**Bos taurus Polyadenylate-binding protein 2 (PABPN1) [Q28165]**

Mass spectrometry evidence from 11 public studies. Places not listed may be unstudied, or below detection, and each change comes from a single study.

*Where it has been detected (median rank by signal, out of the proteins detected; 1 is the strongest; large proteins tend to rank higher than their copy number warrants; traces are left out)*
* myoblasts	#890 of 4800 (1 study)
* testis	#1000 of 4400 (1 study)
* soft palate epithelial cells (Bos taurus with Foot-and-mouth disease virus)	#1100 of 2400 (1 study)
* blastocyst	#1000 of 2200 (2 studies, 940 to 1100)
* submandibular gland	#1300 of 3100 (1 study)
* rumen epithelium	#1400 of 3000 (1 study)
* anterior pituitary	#1600 of 3800 (1 study)
* endometrial epithelial cells	#1200 of 1700 (1 study)
* peripheral blood lymphocytes	#1300 of 1900 (1 study)
* arcuate nucleus	#2600 of 4300 (1 study)